== N-(5'-phosphoribosyl)anthranilate isomerase (trpF), Bacillus subtilis ==

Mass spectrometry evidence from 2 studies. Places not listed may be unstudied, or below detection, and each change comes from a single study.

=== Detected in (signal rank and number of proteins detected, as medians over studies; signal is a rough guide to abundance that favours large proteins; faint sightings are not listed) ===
- pellicle biofilm [no. 1200 of 2500 (1 study)]

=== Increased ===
- Bacillus subtilis cultures grown in LB medium at 37 °C; ymcA deletion vs wild type, before heat shock: quantified only in ymcA 0 min (n=3)
- Bacillus subtilis 168 cells grown in LB; transition phase vs late exponential phase, ymcA deletion: quantified only in ΔymcA transition (n=4)

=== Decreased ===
- Bacillus subtilis cultures grown in LB medium at 37 °C; 60 min at 54 °C vs before heat shock, ymcA deletion: 3.2x (n=3)